Light-dependent photo-proximity labeling around GRID2 in living mouse cerebellum with a hydrazide desthiobiotin reagent (50 mA)

A nanobody against the glutamate receptor delta-2 subunit (GRID2), carrying a photosensitizer, was delivered to the mouse cerebellum. A hydrazide–PEG4–desthiobiotin labeling reagent was injected and the region was irradiated at a lower intensity to tag proteins nearby. Biotin-tagged proteins were enriched and compared with tissue that received no light.

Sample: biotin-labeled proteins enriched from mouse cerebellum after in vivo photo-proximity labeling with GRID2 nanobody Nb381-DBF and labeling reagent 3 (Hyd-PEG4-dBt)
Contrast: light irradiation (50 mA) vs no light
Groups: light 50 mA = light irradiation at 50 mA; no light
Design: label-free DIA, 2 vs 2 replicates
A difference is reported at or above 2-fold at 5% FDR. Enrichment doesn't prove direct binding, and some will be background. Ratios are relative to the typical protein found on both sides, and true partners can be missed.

Of 2826 proteins tested, 75 were enriched.

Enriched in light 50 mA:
Grid2: 14-fold, 2/2 agree, q=2e-07; Nrxn2: 14-fold, 2/2 agree, q=5e-07; Grm4: 12-fold, 2/2 agree, q=7e-07; Thsd7a: 11-fold, 2/2 agree, q=2e-06; Cbln3: 9.1-fold, 2/2 agree, q=2e-07; Elfn2: 9.1-fold, 2/2 agree, q=3e-05; Olfm3: 8.4-fold, 2/2 agree, q=7e-07; Itga3: 8.3-fold, 2/2 agree, q=7e-06; Olfm1: 8.3-fold, 2/2 agree, q=5e-07; Grm6: 8.2-fold, 2/2 agree, q=2e-05; Cbln1: 8.2-fold, 2/2 agree, q=2e-07; Nrxn1: 7.8-fold, 2/2 agree, q=3e-07; Ntrk3: 7.1-fold, 2/2 agree, q=4e-06; Grid1: 6.9-fold, 2/2 agree, q=8e-06; Cacna2d2: 6.3-fold, 2/2 agree, q=7e-07.
Cacna2d3: 6.2-fold, 2/2 agree, q=0.0006; Adgrb3: 5.6-fold, 2/2 agree, q=8e-05; Shisa6: 5.5-fold, 2/2 agree, q=3e-06; Prnp: 5.4-fold, 2/2 agree, q=1e-05; Igsf21: 5.4-fold, 2/2 agree, q=0.0004; Syt9: 5.3-fold, 2/2 agree, q=8e-05; Ptprd: 5.3-fold, 2/2 agree, q=4e-07; Fat2: 5.2-fold, 2/2 agree, q=7e-07; Lingo1: 5.2-fold, 2/2 agree, q=2e-06; Gpc1: 5.1-fold, 2/2 agree, q=1e-05; Ca10: 5.1-fold, 2/2 agree, q=6e-06; Nlgn2: 5-fold, 2/2 agree, q=1e-06; Lrrc4b: 4.9-fold, 2/2 agree, q=6e-05; Ptprs: 4.6-fold, 2/2 agree, q=9e-05; Gria3: 4.6-fold, 2/2 agree, q=9e-06.
Tmem132a: 4.6-fold, 2/2 agree, q=1e-06; Cdh2: 4.4-fold, 2/2 agree, q=6e-06; Arsa: 4.3-fold, 2/2 agree, q=4e-05; Il1rap: 4.3-fold, 2/2 agree, q=2e-05; Lingo3: 3.9-fold, 2/2 agree, q=5e-06; Unc5c: 3.7-fold, 2/2 agree, q=0.0002; Gabbr1: 3.5-fold, 2/2 agree, q=1e-06; Gria2: 3.5-fold, 2/2 agree, q=2e-06; Grm1: 3.4-fold, 2/2 agree, q=1e-06; Tenm1: 3.3-fold, 2/2 agree, q=0.0001; Fzd7: 3.1-fold, 2/2 agree, q=4e-05; Cntnap4: 3-fold, 2/2 agree, q=2e-05; Astn2: 3-fold, 2/2 agree, q=0.0002; Ptk7: 3-fold, 2/2 agree, q=0.0005; Lama2: 3-fold, 2/2 agree, q=0.002.
Itgb1: 3-fold, 2/2 agree, q=3e-06; Nlgn3: 3-fold, 2/2 agree, q=4e-06; Trhde: 2.9-fold, 2/2 agree, q=8e-05; Spon1: 2.8-fold, 2/2 agree, q=0.0001; Neo1: 2.8-fold, 2/2 agree, q=0.0002; Gabbr2: 2.8-fold, 2/2 agree, q=2e-06; Adgrl3: 2.8-fold, 2/2 agree, q=3e-06; Ptprm: 2.5-fold, 2/2 agree, q=0.0002; Cntfr: 2.4-fold, 2/2 agree, q=7e-06; Cr1l: 2.4-fold, 2/2 agree, q=0.0003; Plxna1: 2.4-fold, 2/2 agree, q=0.0007; Clstn1: 2.4-fold, 2/2 agree, q=0.0001; Gria1: 2.4-fold, 2/2 agree, q=1e-05; Adgrl1: 2.3-fold, 2/2 agree, q=5e-05; Dpp10: 2.2-fold, 2/2 agree, q=1e-05.
Kcna6: 2.2-fold, 2/2 agree, q=0.005; Slc9a3: 2.1-fold, 2/2 agree, q=0.01; Adgrb1: 2.1-fold, 2/2 agree, q=0.004; Grin2c: 2.1-fold, 2/2 agree, q=0.007; Cacna2d1: 2-fold, 2/2 agree, q=8e-05.

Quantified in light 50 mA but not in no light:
Tmem132e: 2/2 replicates; Rtn4rl1: 2/2 replicates; Slc22a23: 2/2 replicates; Lrrtm4: 2/2 replicates; Il1rapl1: 2/2 replicates; Sorcs3: 2/2 replicates; Robo1: 2/2 replicates; Map1s: 2/2 replicates; Lrig1: 2/2 replicates; Rtn4r: 2/2 replicates.

The list is dominated by extracellular and membrane proteins of the parallel fibre synapse, including GRID2, Grid1, neurexins, cerebellins, Grm4, Elfn2 and Cacna2d2/3. Laminin alpha-2 is enriched more modestly. It is abundant in the meninges and blood-vessel basement membranes.